ALATS, Alanine--tRNA ligase in Arabidopsis thaliana

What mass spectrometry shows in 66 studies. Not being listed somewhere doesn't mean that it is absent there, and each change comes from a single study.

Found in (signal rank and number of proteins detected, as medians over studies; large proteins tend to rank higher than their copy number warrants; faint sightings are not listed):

• cell suspension culture: rank 340 of 4800 (1 study)
• cultured cells: rank 320 of 3500 (3 studies, 140 to 1000)
• leaf epidermis: rank 350 of 3700 (1 study)
• leaf epidermis (Arabidopsis thaliana with Fusarium graminearum): rank 400 of 3600 (1 study)
• whole plant: rank 500 of 4600 (5 studies, 260 to 1300)
• seedling: rank 600 of 3900 (20 studies, middle half 330 to 730)
• mature pollen: rank 600 of 3700 (1 study)
• root: rank 750 of 5700 (6 studies, 360 to 960)
• shoot: rank 740 of 4400 (5 studies, 370 to 990)
• rosette: rank 550 of 2500 (5 studies, 240 to 1200)
• leaf: rank 550 of 2300 (16 studies, middle half 420 to 780)
• seed: rank 780 of 4400 (2 studies, 570 to 990)
• seedling (Arabidopsis thaliana with Actinacidiphila bryophytorum): rank 620 of 2400 (1 study)
• seedling (Arabidopsis thaliana with Actinacidiphila cocklensis): rank 660 of 2400 (1 study)
• embryo: rank 830 of 1900 (1 study)
• dry seed: rank 1000 of 2800 (1 study)

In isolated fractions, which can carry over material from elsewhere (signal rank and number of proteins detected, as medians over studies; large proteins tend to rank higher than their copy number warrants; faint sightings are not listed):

• cotyledon, soluble fraction: rank 53 of 1800 (1 study)
• hypocotyl, cytosol: rank 240 of 2900 (1 study)
• leaf, apoplastic fluid: rank 210 of 1300 (1 study)
• cell suspension culture, soluble fraction: rank 440 of 6000 (1 study)
• cultured cells, clathrin-coated vesicles: rank 360 of 3400 (1 study)
• leaf, ammonium sulfate fraction: rank 320 of 1300 (1 study)
• seed, monosomes: rank 700 of 6300 (1 study)
• seed, polysomes: rank 900 of 5300 (1 study)

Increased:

• whole seedlings of Arabidopsis thaliana Col-0 grown 3 days in the dark | 96 h white light vs 0 h (etiolated) | 1.7× (n=3)